# Contactin-1 (Cntn1), Mus musculus [P12960]

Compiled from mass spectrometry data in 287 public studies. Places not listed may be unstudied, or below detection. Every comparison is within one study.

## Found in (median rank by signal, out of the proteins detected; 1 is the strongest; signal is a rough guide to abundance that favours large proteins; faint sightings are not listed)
medial prefrontal cortex | no. 38 of 2400 (1 study)
prefrontal cortex | no. 70 of 5600 (4 studies, 35 to 170)
thalamus | no. 79 of 5200 (2 studies, 51 to 110)
hippocampal neurons | no. 96 of 7300 (2 studies, 72 to 120)
cerebral cortex | no. 99 of 4400 (16 studies, middle half 76 to 140)
hippocampus | no. 98 of 4100 (49 studies, middle half 61 to 130)
ventral tegmental area | no. 89 of 3200 (1 study)
dentate gyrus | no. 100 of 3800 (2 studies, 97 to 100)
mixed forebrain culture | no. 98 of 3300 (1 study)
brain | no. 120 of 4400 (47 studies, middle half 80 to 220)
cortex | no. 100 of 2500 (5 studies, 63 to 1000)
frontal cortex | no. 140 of 4200 (3 studies, 110 to 270)
striatum | no. 150 of 4700 (11 studies, middle half 130 to 270)
corpus callosum | no. 170 of 5100 (2 studies, 100 to 230)
cerebrospinal fluid | no. 70 of 900 (8 studies, middle half 60 to 81)
hippocampal slice culture | no. 100 of 1800 (1 study)
cortical neurons | no. 190 of 4800 (8 studies, middle half 110 to 560)
motor cortex | no. 130 of 2100 (1 study)
medial forebrain bundle | no. 110 of 1500 (1 study)
nucleus accumbens | no. 120 of 1700 (4 studies, 100 to 150)
cerebellum | no. 180 of 3500 (12 studies, middle half 140 to 220)
primary neurons | no. 210 of 5000 (2 studies, 180 to 250)
brainstem | no. 220 of 5000 (2 studies, 190 to 240)
ventral mesencephalon | no. 130 of 1500 (1 study)
spinal cord | no. 200 of 3300 (6 studies, 95 to 610)
caudate putamen | no. 140 of 1500 (1 study)
cultured hippocampal neurons | no. 240 of 4400 (1 study)
olfactory bulb | no. 250 of 3600 (3 studies, 170 to 250)
hypothalamus | no. 270 of 3900 (9 studies, middle half 140 to 310)
hippocampal CA pyramidal cell layer | no. 300 of 3800 (1 study)
dentate gyrus granule cell layer | no. 330 of 3700 (1 study)
forebrain | no. 470 of 4700 (2 studies, 100 to 830)
Purkinje cells | no. 360 of 2600 (1 study)
cortico-hippocampal neurons | no. 440 of 3800 (1 study)
circle of Willis | no. 500 of 4000 (1 study)
midbrain | no. 580 of 5100 (1 study)
neural retina | no. 740 of 6200 (2 studies, 670 to 800)
cerebral microvessels | no. 450 of 2300 (1 study)
brain interstitial fluid | no. 230 of 510 (1 study)
neural stem cells | no. 900 of 4000 (1 study)
sciatic nerve | no. 1100 of 6400 (5 studies, 480 to 1600)
hippocampal graft (Homo sapiens with Mus musculus) | no. 1200 of 7600 (1 study)
retina | no. 840 of 3100 (15 studies, middle half 520 to 1000)
bone marrow stromal cells | no. 460 of 800 (1 study)
dorsal root ganglion | no. 1700 of 7900 (3 studies, 420 to 1900)
cortical cultures | no. 1400 of 4200 (1 study)
cortical cultures (Mus musculus with Human alphaherpesvirus 1) | no. 1400 of 4100 (1 study)
cortical neurons (Mus musculus with West Nile virus) | no. 1500 of 4800 (1 study)
blood plasma | no. 1100 of 2400 (1 study)
calvaria | no. 1600 of 4600 (1 study)
pancreatic islets | no. 2400 of 8500 (2 studies, 2000 to 2800)
brain endothelial cells | no. 2300 of 7200 (1 study)
astrocytes | no. 2300 of 6800 (2 studies, 1300 to 3200)
forebrain excitatory neurons | no. 2000 of 4700 (1 study)
GT1-7 cells | no. 1800 of 3700 (1 study)
MIN6 cells | no. 3000 of 8300 (1 study)
spinal cord stem cell cultures | no. 2700 of 4900 (1 study)
microglia | no. 3000 of 6000 (7 studies, 1900 to 4100)
NCU10K cells | no. 2500 of 3600 (1 study)
jejunum | no. 3600 of 7600 (2 studies, 2800 to 4400)
round spermatids | no. 3000 of 5200 (1 study)
inhibitory forebrain neurons | no. 2600 of 3800 (1 study)
large intestine | no. 3800 of 7300 (1 study)
lung | no. 3600 of 6300 (3 studies, 530 to 4500)
primary myoblasts | no. 3600 of 6000 (1 study)
cultured microglia | no. 4200 of 7000 (1 study)
colon | no. 4900 of 8800 (3 studies, 4600 to 6400)
neuroblastoma tumor | no. 4800 of 8200 (2 studies, 4300 to 5300)
pelvis | no. 4200 of 6100 (1 study)
forearm bone | no. 4400 of 6400 (1 study)
spinal cord macrophages | no. 5300 of 8400 (1 study)

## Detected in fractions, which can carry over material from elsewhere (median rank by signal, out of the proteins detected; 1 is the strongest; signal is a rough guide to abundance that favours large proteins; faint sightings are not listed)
forebrain, integral membranes | no. 18 of 1900 (1 study)
hippocampus, FACS-sorted mossy fiber synaptosomes | no. 27 of 2400 (1 study)
brain, synaptic vesicles | no. 33 of 3100 (1 study)
brain, membranes | no. 39 of 3900 (3 studies, 37 to 57)
cerebral cortex, synaptoneurosomes | no. 47 of 5500 (2 studies, 42 to 52)
striatum, crude synaptosomes | no. 19 of 830 (1 study)
spinal cord, insoluble fraction | no. 49 of 3800 (1 study)
brain, synaptoneurosomes | no. 65 of 4300 (1 study)
hippocampus, P2 membrane fraction | no. 57 of 2900 (1 study)
hippocampus, synaptic membranes | no. 60 of 2900 (1 study)
brain and spinal cord, myelin | no. 86 of 4400 (1 study)
cerebral cortex, synaptic fraction | no. 54 of 1700 (1 study)
hippocampus, plaque penumbra 2 | no. 29 of 440 (1 study)
hippocampus, autophagic vesicles | no. 63 of 1800 (1 study)
cerebral cortex, synaptosomes | no. 120 of 6400 (2 studies, 61 to 180)
cerebellum, synaptic membranes | no. 86 of 3000 (1 study)
brain, synaptosomes | no. 67 of 1800 (1 study)
hippocampus, plaque penumbra 1 | no. 31 of 360 (1 study)
cerebrospinal fluid, depleted of abundant proteins | no. 25 of 220 (1 study)
prefrontal cortex, synaptic membranes | no. 96 of 3100 (1 study)
cortical neurons, membranes | no. 77 of 1900 (1 study)
cortical neurons, axons | no. 62 of 1100 (1 study)
hippocampus, synaptosomes | no. 120 of 3900 (6 studies, 43 to 140)
cerebral cortex, cytosol | no. 170 of 8200 (1 study)
brain, extracellular vesicles | no. 82 of 1700 (4 studies, 44 to 500)
striatum synaptosomes, synaptosomes | no. 100 of 2500 (1 study)
cortical neuron neurites, neurites | no. 140 of 4500 (1 study)
cerebral cortex, synaptic membranes | no. 69 of 1100 (1 study)
striatum, synaptic membranes | no. 110 of 2700 (2 studies, 100 to 110)
brain, amyloid plaques | no. 53 of 610 (1 study)
synaptosomes | no. 110 of 2300 (2 studies, 91 to 130)
cerebellar neurons, axons | no. 80 of 1100 (1 study)
brain, mitochondria | no. 130 of 2700 (2 studies, 110 to 160)
inferior colliculus, synaptosome-enriched P2 fraction | no. 180 of 4700 (1 study)
brain, myelin | no. 79 of 840 (4 studies, 21 to 100)
primary neurons, culture medium | no. 60 of 450 (2 studies, 57 to 62)
striatum, synaptosomes | no. 180 of 4300 (2 studies, 56 to 310)
hippocampus, senile plaques | no. 45 of 250 (1 study)
hippocampus, cytosol | no. 260 of 7800 (1 study)
cortical neuron soma, soma | no. 340 of 5800 (1 study)
MIN6 cells, extracellular vesicles | no. 220 of 1100 (1 study)
retina, membranes | no. 360 of 2600 (2 studies, 310 to 400)
frontal cortex, synaptosomes | no. 420 of 3100 (1 study)
cytotoxic T cells, extracellular vesicles | no. 400 of 1500 (1 study)
cortical cultures, culture medium (Mus musculus with Human alphaherpesvirus 1) | no. 610 of 2600 (1 study)
cortical cultures, culture medium | no. 620 of 2500 (1 study)
brain, nucleus | no. 680 of 3100 (1 study)

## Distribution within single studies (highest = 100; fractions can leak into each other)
telencephalon 100, cerebellum 80, skeletal muscle 70, spleen 45, down to liver 27
brain 100, kidney 9, liver 9
brain 100, liver 13, kidney 12
brain 100, large intestine 2, subcutaneous white adipose tissue 1, stomach 1
dorsal spinal cord 100, sciatic nerve 19, dorsal root ganglion 9, paw skin 4

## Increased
kidney of C57BL/6J mice; 4 weeks vs 1 week of age: 15× (n=10)
neocortex lysate of CD-1 mice; E15.5 vs E14: 25× (n=3)
neocortex lysate of CD-1 mice; P0 vs E17: 3.9× (n=3)
polysome fraction from neocortex of CD-1 mice; E17 vs E15.5: 2.1× (n=3)

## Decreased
cerebellum of adult mice; insulin glargine vs vehicle, in Atm knockout: 1.5× (n=3)
duodenum of adult MCPT5Cre x ST2f/f mast cell ST2 conditional knockout mice; Hpb infection (day 14) vs naive, in mast cell ST2 cKO mice: 2.4× (n=4)

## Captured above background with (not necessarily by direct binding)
streptavidin pull-downs of biotinylated proteins from isolated cortical blood vessels of adult mice with astrocyte-specific AAV expression; astrocyte TurboID endfoot pull-down vs tdTomato control pull-down, both PBS-injected: 2.1× (n=3)
streptavidin pull-downs of biotinylated proteins from isolated cortical blood vessels of adult mice with astrocyte-specific AAV expression; astrocyte TurboID endfoot pull-down vs tdTomato control pull-down, both LPS-injected: 3.3× (n=3)
cerebellum homogenates of 5-week-old mice; photosensitizer compound 2 vs control compound: 5.5× (n=3)
primary hippocampal neurons from wild-type neonatal mice cultured to DIV12, biotinylated by antibody-guided proximity labeling; anti-IgLON5 antibody-induced IgLON5 cluster proximity labeling vs control IgG labeling: 12× (n=4)

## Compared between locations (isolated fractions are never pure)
Mus musculus brain; MDVs vs parental mitochondria, PINK1 wild-type: 10× lower (n=3)
Mus musculus; brain capillary fraction vs whole brain lysate: 18× lower (n=4)
Mus musculus; isolated brain endothelial cells vs full brain tissue: 43× lower (n=4)
Mus musculus; dorsal spinal cord vs dorsal root ganglia: 11× higher (n=6)
Mus musculus; heart vs skeletal muscle: 2.3× lower (n=4)
Mus musculus; kidney vs brain: 11× lower (n=2)
Mus musculus; kidney vs brain: 8.8× lower (n=2)
Mus musculus; liver vs brain: 12× lower (n=2)
Mus musculus; liver vs brain: 7.6× lower (n=2)
Mus musculus; outer nuclear layer vs photoreceptor segments, in control mice: 2.3× lower (n=6)